## RPL35D (Large ribosomal subunit protein uL29w), Arabidopsis thaliana

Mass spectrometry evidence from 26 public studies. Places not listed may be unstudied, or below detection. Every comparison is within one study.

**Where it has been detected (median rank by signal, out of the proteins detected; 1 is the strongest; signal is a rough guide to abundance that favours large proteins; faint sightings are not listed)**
* seedling (Arabidopsis thaliana with Actinacidiphila bryophytorum): rank 220 of 2400 (1 study)
* seedling (Arabidopsis thaliana with Actinacidiphila cocklensis): rank 290 of 2400 (1 study)
* seed: rank 1900 of 7800 (1 study)
* mature pollen: rank 1400 of 3700 (1 study)
* whole plant: rank 1600 of 4600 (3 studies, 320 to 2600)
* leaf: rank 1500 of 3500 (2 studies, 1300 to 1800)
* embryo: rank 1100 of 1900 (1 study)
* rosette: rank 1700 of 3800 (3 studies, 1200 to 1900)
* seedling: rank 1900 of 3900 (10 studies, middle half 730 to 2200)

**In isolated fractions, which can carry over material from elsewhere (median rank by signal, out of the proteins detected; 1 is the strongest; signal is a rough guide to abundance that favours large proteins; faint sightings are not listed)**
* seed, monosomes: rank 170 of 6300 (1 study)
* root, plasma membrane: rank 420 of 4800 (1 study)
* cultured cells, clathrin-coated vesicles: rank 740 of 3400 (1 study)
* leaf, membranes: rank 700 of 2600 (1 study)
* seed, polysomes: rank 1000 of 5300 (1 study)

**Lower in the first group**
* seeds of Arabidopsis thaliana accession Cvi-0 vs seeds of Arabidopsis thaliana accession Col-0 | Cvi-0 vs Col-0, imbibed seeds, monosomal fraction | 9.4-fold (n=3)
* 6-day-old Arabidopsis thaliana gun1-102 mutant seedlings | lincomycin vs untreated, in gun1-102 mutant | 3.6-fold (n=3)
* Arabidopsis thaliana plants | nitrogen starvation vs control with nitrogen, in atg7 knockout | 2.3-fold (n=4)
* Arabidopsis thaliana plants | nitrogen starvation vs control with nitrogen, in atg8 nine-gene mutant | 1.6-fold (n=4)

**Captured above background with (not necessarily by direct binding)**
* oligo(dT) RNA interactome capture pull-downs from leaves of mature Arabidopsis thaliana Col-0 plants | UV crosslinked vs non-crosslinked oligo(dT) capture | 11-fold (n=4)